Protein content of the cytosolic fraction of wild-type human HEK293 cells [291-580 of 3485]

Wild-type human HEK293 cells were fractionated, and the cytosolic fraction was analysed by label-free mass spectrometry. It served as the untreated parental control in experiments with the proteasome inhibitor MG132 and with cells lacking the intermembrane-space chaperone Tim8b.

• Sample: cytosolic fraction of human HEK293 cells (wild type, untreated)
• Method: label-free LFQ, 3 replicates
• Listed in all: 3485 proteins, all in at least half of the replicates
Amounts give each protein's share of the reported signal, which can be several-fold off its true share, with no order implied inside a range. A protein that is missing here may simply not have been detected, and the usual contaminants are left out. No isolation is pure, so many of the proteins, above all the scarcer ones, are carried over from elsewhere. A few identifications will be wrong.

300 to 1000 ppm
symbol	protein_name
ABCE1	ATP-binding cassette sub-family E member 1
ABCF1	ATP-binding cassette sub-family F member 1
ACAT2	Acetyl-CoA acetyltransferase, cytosolic
ACTN1	Alpha-actinin-1
ACTR1A	Alpha-centractin
ADH5	Alcohol dehydrogenase class-3
ADK	Adenosine kinase
ADSS2	Adenylosuccinate synthetase isozyme 2
AHSA1	Activator of 90 kDa heat shock protein ATPase homolog 1
AKR1A1	Aldo-keto reductase family 1 member A1
ALDH7A1	Alpha-aminoadipic semialdehyde dehydrogenase
ALDH9A1	4-trimethylaminobutyraldehyde dehydrogenase
ANP32E	Acidic leucine-rich nuclear phosphoprotein 32 family member E
ANXA2/ANXA2P2	Annexin A2
ARCN1	Coatomer subunit delta
ATP6V1A	V-type proton ATPase catalytic subunit A
ATXN10	Ataxin-10
BAG2	BAG family molecular chaperone regulator 2
BCLAF1	Bcl-2-associated transcription factor 1
BLMH	Bleomycin hydrolase
BLVRA	Biliverdin reductase A
BOLA2	BolA-like protein 2
CA2	Carbonic anhydrase 2
CAPN2	Calpain-2 catalytic subunit
CAPZA1	F-actin-capping protein subunit alpha-1
CAPZB	F-actin-capping protein subunit beta
CBR3	Carbonyl reductase [NADPH] 3
CBX3	Chromobox protein homolog 3
CCAR2	Cell cycle and apoptosis regulator protein 2
CDC37	Hsp90 co-chaperone Cdc37
CDK4	Cyclin-dependent kinase 4
CDKN2A	Cyclin-dependent kinase inhibitor 2A
CHORDC1	Cysteine and histidine-rich domain-containing protein 1
CLIC4	Chloride intracellular channel protein 4
CMPK1	UMP-CMP kinase
CNDP2	Cytosolic non-specific dipeptidase
COPB2	Coatomer subunit beta'
COPG1	Coatomer subunit gamma-1
COPS2	COP9 signalosome complex subunit 2
COPS4	COP9 signalosome complex subunit 4
COPS6	COP9 signalosome complex subunit 6
CPNE3	Copine-3
CRKL	Crk-like protein
CSDE1	Cold shock domain-containing protein E1
CSNK2A1/CSNK2A3	Casein kinase II subunit alpha
DBI	Acyl-CoA-binding protein
DCTN1	Dynactin subunit 1
DCTN2	Dynactin subunit 2
DCTPP1	dCTP pyrophosphatase 1
DDX1	ATP-dependent RNA helicase DDX1
DDX46	Probable ATP-dependent RNA helicase DDX46
DEK	Protein DEK
DIAPH1	Protein diaphanous homolog 1
DIS3	Exosome complex exonuclease RRP44
DNAJC7	DnaJ homolog subfamily C member 7
DNM1L	Dynamin-1-like protein
DNPH1	5-hydroxymethyl-dUMP N-hydrolase
DPYSL2	Dihydropyrimidinase-related protein 2
DSTN	Destrin
DUT	Deoxyuridine 5'-triphosphate nucleotidohydrolase, mitochondrial
DYNC1H1	Cytoplasmic dynein 1 heavy chain 1
EIF1AX/EIF1AY	Eukaryotic translation initiation factor 1A, X-chromosomal
EIF2B1	Translation initiation factor eIF2B subunit alpha
EIF2S1	Eukaryotic translation initiation factor 2 subunit 1
EIF2S3/EIF2S3B	Eukaryotic translation initiation factor 2 subunit 3
EIF3D	Eukaryotic translation initiation factor 3 subunit D
EIF3F	Eukaryotic translation initiation factor 3 subunit F
EIF3K	Eukaryotic translation initiation factor 3 subunit K
EIF3M	Eukaryotic translation initiation factor 3 subunit M
EIF4A3	Eukaryotic initiation factor 4A-III
EIF4B	Eukaryotic translation initiation factor 4B
EIF5	Eukaryotic translation initiation factor 5
EIF5B	Eukaryotic translation initiation factor 5B
ELAC2	Zinc phosphodiesterase ELAC protein 2
ENO2	Gamma-enolase
ERH	Enhancer of rudimentary homolog
ETF1	Eukaryotic peptide chain release factor subunit 1
FAU	Ubiquitin-like FUBI-ribosomal protein eS30 fusion protein
FBL	rRNA 2'-O-methyltransferase fibrillarin
FDPS	Farnesyl pyrophosphate synthase
FKBP3	Peptidyl-prolyl cis-trans isomerase FKBP3
G6PD	Glucose-6-phosphate 1-dehydrogenase
GDI1	Rab GDP dissociation inhibitor alpha
GEMIN5	Gem-associated protein 5
GFPT1	Glutamine--fructose-6-phosphate aminotransferase [isomerizing] 1
GLOD4	Glyoxalase domain-containing protein 4
GOT1	Aspartate aminotransferase, cytoplasmic
H2AC20/H2AC18/H2AC14/…	Histone H2A type 2-C
H2BC13/H2BC14/H2BC15/…	Histone H2B type 1-L
H4C1	Histone H4
HARS1	Histidine--tRNA ligase, cytoplasmic
HAT1	Histone acetyltransferase type B catalytic subunit
HK1	Hexokinase-1
HNRNPA1/HNRNPA1L2	Heterogeneous nuclear ribonucleoprotein A1
HNRNPD	Heterogeneous nuclear ribonucleoprotein D0
HNRNPH1	Heterogeneous nuclear ribonucleoprotein H
HNRNPM	Heterogeneous nuclear ribonucleoprotein M
HSPA4L	Heat shock 70 kDa protein 4L
HSPA6	Heat shock 70 kDa protein 6
IDE	Insulin-degrading enzyme
IDH1	Isocitrate dehydrogenase [NADP] cytoplasmic
IDI1	Isopentenyl-diphosphate Delta-isomerase 1
IGF2BP1	Insulin-like growth factor 2 mRNA-binding protein 1
ILF3	Interleukin enhancer-binding factor 3
IQGAP1	Ras GTPase-activating-like protein IQGAP1
ISYNA1	Inositol-3-phosphate synthase 1
KARS1	Lysine--tRNA ligase
KCTD12	BTB/POZ domain-containing protein KCTD12
KIFBP	KIF-binding protein
KRT18	Keratin, type I cytoskeletal 18
KRT19	Keratin, type I cytoskeletal 19
LAP3	Cytosol aminopeptidase
LRRC47	Leucine-rich repeat-containing protein 47
LUC7L2	Putative RNA-binding protein Luc7-like 2
MAPRE1	Microtubule-associated protein RP/EB family member 1
MAT2B	Methionine adenosyltransferase 2 subunit beta
MCM3	DNA replication licensing factor MCM3
MCM5	DNA replication licensing factor MCM5
MCMBP	Mini-chromosome maintenance complex-binding protein
ME1	NADP-dependent malic enzyme
MYH10	Myosin-10
MYL6	Myosin light polypeptide 6
NAA10	N-alpha-acetyltransferase 10
NAA50	N-alpha-acetyltransferase 50
NAMPT	Nicotinamide phosphoribosyltransferase
NANS	N-acetylneuraminate-9-phosphate synthase
NARS1	Asparagine--tRNA ligase, cytoplasmic
NDRG1	Protein NDRG1
NOLC1	Nucleolar and coiled-body phosphoprotein 1
NRDC	Nardilysin
NUDT5	ADP-sugar pyrophosphatase
NUTF2	Nuclear transport factor 2
OTUB1	Ubiquitin thioesterase OTUB1
PAFAH1B1	Platelet-activating factor acetylhydrolase IB subunit beta
PAFAH1B2	Platelet-activating factor acetylhydrolase IB subunit alpha2
PAFAH1B3	Platelet-activating factor acetylhydrolase IB subunit alpha1
PAICS	Bifunctional phosphoribosylaminoimidazole carboxylase/phosphoribosylaminoimidazole succinocarboxamide synthetase
PARP1	Poly [ADP-ribose] polymerase 1
PCBP1	Poly(rC)-binding protein 1
PCMT1	Protein-L-isoaspartate(D-aspartate) O-methyltransferase
PDCD6IP	Programmed cell death 6-interacting protein
PDIA4	Protein disulfide-isomerase A4
PDIA6	Protein disulfide-isomerase A6
PDLIM1	PDZ and LIM domain protein 1
PEPD	Xaa-Pro dipeptidase
PGM1	Phosphoglucomutase-1
PGM2	Phosphopentomutase
PITPNB	Phosphatidylinositol transfer protein beta isoform
PPAT	Amidophosphoribosyltransferase
PPIB	Peptidyl-prolyl cis-trans isomerase B
PPM1G	Protein phosphatase 1G
PPP1CA	Serine/threonine-protein phosphatase PP1-alpha catalytic subunit
PRDX4	Peroxiredoxin-4
PREP	Prolyl endopeptidase
PRKCSH	Glucosidase 2 subunit beta
PSMA2	Proteasome subunit alpha type-2
PSMA3	Proteasome subunit alpha type-3
PSMA4	Proteasome subunit alpha type-4
PSMA6	Proteasome subunit alpha type-6
PSMB1	Proteasome subunit beta type-1
PSMB2	Proteasome subunit beta type-2
PSMB5	Proteasome subunit beta type-5
PSMC1	26S proteasome regulatory subunit 4
PSMC2	26S proteasome regulatory subunit 7
PSMC3	26S proteasome regulatory subunit 6A
PSMC6	26S proteasome regulatory subunit 10B
PSMD12	26S proteasome non-ATPase regulatory subunit 12
PSMD13	26S proteasome non-ATPase regulatory subunit 13
PSMD6	26S proteasome non-ATPase regulatory subunit 6
PSMD7	26S proteasome non-ATPase regulatory subunit 7
PSME1	Proteasome activator complex subunit 1
PSME3	Proteasome activator complex subunit 3
PTBP1	Polypyrimidine tract-binding protein 1
PYGL	Glycogen phosphorylase, liver form
QARS1	Glutamine--tRNA ligase
RAD23B	UV excision repair protein RAD23 homolog B
RBBP4	Histone-binding protein RBBP4
RCC2	Protein RCC2
RNH1	Ribonuclease inhibitor
RNPEP	Aminopeptidase B
RO60	RNA-binding protein RO60
RPA1	Replication protein A 70 kDa DNA-binding subunit
RPA2	Replication protein A 32 kDa subunit
RPL10	Large ribosomal subunit protein uL16
RPL11	Large ribosomal subunit protein uL5
RPL12	Large ribosomal subunit protein uL11
RPL13A	Large ribosomal subunit protein uL13
RPL14	Large ribosomal subunit protein eL14
RPL15	Large ribosomal subunit protein eL15
RPL18	Large ribosomal subunit protein eL18
RPL18A	Large ribosomal subunit protein eL20
RPL21	Large ribosomal subunit protein eL21
RPL22	Large ribosomal subunit protein eL22
RPL23	Large ribosomal subunit protein uL14
RPL24	Large ribosomal subunit protein eL24
RPL26	Large ribosomal subunit protein uL24
RPL27A	Large ribosomal subunit protein uL15
RPL30	Large ribosomal subunit protein eL30
RPL32	Large ribosomal subunit protein eL32
RPL35	Large ribosomal subunit protein uL29
RPL38	Large ribosomal subunit protein eL38
RPL8	Large ribosomal subunit protein uL2
RPL9	Large ribosomal subunit protein uL6
RPLP1	Large ribosomal subunit protein P1
RPS23	Small ribosomal subunit protein uS12
RPS26/RPS26P11	Small ribosomal subunit protein eS26
RPS27	Small ribosomal subunit protein eS27
RPS28	Small ribosomal subunit protein eS28
RPS29	Small ribosomal subunit protein uS14
RTCB	RNA-splicing ligase RtcB homolog
SARS1	Serine--tRNA ligase, cytoplasmic
SF3B1	Splicing factor 3B subunit 1
SF3B3	Splicing factor 3B subunit 3
SMS	Spermine synthase
SNRPD2	Small nuclear ribonucleoprotein Sm D2
SNRPN/SNRPB	Small nuclear ribonucleoprotein-associated protein N
SPAG9	C-Jun-amino-terminal kinase-interacting protein 4
SRP72	Signal recognition particle subunit SRP72
SRRM2	Serine/arginine repetitive matrix protein 2
SRSF2	Serine/arginine-rich splicing factor 2
SRSF3	Serine/arginine-rich splicing factor 3
STUB1	E3 ubiquitin-protein ligase CHIP
SULT1A1/SULT1A2	Sulfotransferase 1A1
SUPT5H	Transcription elongation factor SPT5
SYAP1	Synapse-associated protein 1
THOP1	Thimet oligopeptidase
TLN1	Talin-1
TNPO3	Transportin-3
TPM3	Tropomyosin alpha-3 chain
TPP2	Tripeptidyl-peptidase 2
TPR	Nucleoprotein TPR
TRIP13	Pachytene checkpoint protein 2 homolog
TUBA1C	Tubulin alpha-1C chain
TUBB6	Tubulin beta-6 chain
TUBB8	Tubulin beta-8 chain
TXNDC17	Thioredoxin domain-containing protein 17
TXNRD1	Thioredoxin reductase 1, cytoplasmic
UBE2L3/UBE2L5	Ubiquitin-conjugating enzyme E2 L3
UBE2M	NEDD8-conjugating enzyme Ubc12
UBE2N	Ubiquitin-conjugating enzyme E2 N
UBE2O	(E3-independent) E2 ubiquitin-conjugating enzyme
UBR4	E3 ubiquitin-protein ligase UBR4
UPF1	Regulator of nonsense transcripts 1
UROD	Uroporphyrinogen decarboxylase
USP14	Ubiquitin carboxyl-terminal hydrolase 14
USP7	Ubiquitin carboxyl-terminal hydrolase 7
VBP1	Prefoldin subunit 3
VPS35	Vacuolar protein sorting-associated protein 35
WDR1	WD repeat-containing protein 1
XPO7	Exportin-7
XPOT	Exportin-T
YBX1	Y-box-binding protein 1
YWHAH	14-3-3 protein eta

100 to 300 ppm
gene	protein
ACACA	Acetyl-CoA carboxylase 1
APEX1	DNA repair nuclease/redox regulator APEX1
CALU	Calumenin
CAPRIN1	Caprin-1
CBS	Cystathionine beta-synthase
CDC42	Cell division control protein 42 homolog
COPE	Coatomer subunit epsilon
CORO1C	Coronin-1C
DNAAF5	Dynein axonemal assembly factor 5
DNAJA1	DnaJ homolog subfamily A member 1
GPS1	COP9 signalosome complex subunit 1
GRB2	Growth factor receptor-bound protein 2
GRWD1	Glutamate-rich WD repeat-containing protein 1
H3C15	Histone H3.2
HDLBP	Vigilin
HSPBP1	Hsp70-binding protein 1
IRS4	Insulin receptor substrate 4
KIF5B	Kinesin-1 heavy chain
KPNA3	Importin subunit alpha-4
MAP1B	Microtubule-associated protein 1B
NSFL1C	NSFL1 cofactor p47
PFDN2	Prefoldin subunit 2
PFDN5	Prefoldin subunit 5
PGM3	Phosphoacetylglucosamine mutase
PPP5C	Serine/threonine-protein phosphatase 5
PSMD14	26S proteasome non-ATPase regulatory subunit 14
PUF60	Poly(U)-binding-splicing factor PUF60
RPL34	Large ribosomal subunit protein eL34
RPS6KA3	Ribosomal protein S6 kinase alpha-3
SGTA	Small glutamine-rich tetratricopeptide repeat-containing protein alpha
SNRPD3	Small nuclear ribonucleoprotein Sm D3
SPTAN1	Spectrin alpha chain, non-erythrocytic 1
SRRT	Serrate RNA effector molecule homolog
SUMO2/SUMO4	Small ubiquitin-related modifier 2
TMSB10	Thymosin beta-10
TXNDC5	Thioredoxin domain-containing protein 5
WDR77	Methylosome protein WDR77